Interactors of FLAG-tagged TEBP-1 in young adult Caenorhabditis elegans

TEBP-1 is a C. elegans protein that binds double-stranded telomeric repeats. Anti-FLAG immunoprecipitates from young adult worms expressing TEBP-1::3xFLAG were compared with the same pulldown from untagged wild-type N2 animals. Proteins enriched in the tagged sample are candidate TEBP-1 partners.

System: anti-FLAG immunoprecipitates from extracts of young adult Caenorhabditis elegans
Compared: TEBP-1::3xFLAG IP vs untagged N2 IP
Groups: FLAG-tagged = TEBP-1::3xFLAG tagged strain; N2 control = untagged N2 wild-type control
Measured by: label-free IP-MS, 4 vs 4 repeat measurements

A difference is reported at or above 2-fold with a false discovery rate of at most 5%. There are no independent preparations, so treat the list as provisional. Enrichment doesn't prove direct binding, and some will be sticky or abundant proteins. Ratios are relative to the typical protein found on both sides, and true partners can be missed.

Of 1087 proteins compared, 25 were enriched.

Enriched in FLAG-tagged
WBGene00011047: 340-fold; WBGene00001047: 3.4-fold; WBGene00001029: 2.8-fold; WBGene00020140: 2.7-fold; rRNA 2'-O-methyltransferase fibrillarin (fib-1): 2.7-fold; WBGene00018538: 2.6-fold; WBGene00021857: 2.4-fold; WBGene00007235: 2.4-fold; Acetoacetyl-CoA synthetase (sur-5): 2.4-fold; Stress-induced protein 1 (sip-1): 2.3-fold; E3 ubiquitin-protein ligase hecd-1 (hecd-1): 2.2-fold; Coatomer subunit alpha (WBGene00022119): 2.1-fold; WBGene00002850: 2.1-fold; WBGene00011629: 2.1-fold; U5 small nuclear ribonucleoprotein 200 kDa helicase (snrp-200): 2.1-fold.

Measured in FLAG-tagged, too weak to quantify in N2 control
Protection of telomeres homolog 1 (pot-1): 4/4 replicates; WBGene00045237: 4/4 replicates; Protection of telomeres homolog 2 (pot-2): 4/4 replicates; Putative UDP-glucuronosyltransferase ugt-8 (WBGene00019234): 4/4 replicates; WBGene00022310: 4/4 replicates; WBGene00010065: 4/4 replicates; WBGene00006404: 4/4 replicates; Nuclear pore complex protein 15 (npp-15): 4/4 replicates; LEM protein 2 (lem-2): 4/4 replicates; WBGene00020628: 4/4 replicates.

The bait (WBGene00011047) dominates the enrichment, and POT-1 and POT-2 were detected only in the tagged pulldown.